PA 18:0_22:4

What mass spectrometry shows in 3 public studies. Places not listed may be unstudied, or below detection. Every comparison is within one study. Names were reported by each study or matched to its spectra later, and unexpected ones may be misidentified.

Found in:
* liver (Mus musculus): 1 study
* cerebrum (Mus musculus): 1 study
* spinal cord (Mus musculus): 1 study
* bone marrow-derived macrophages (Mus musculus): 1 study

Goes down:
* cerebrum of adult CST fl/fl mice | sulfatide deficiency vs control | 2.3x (n=6)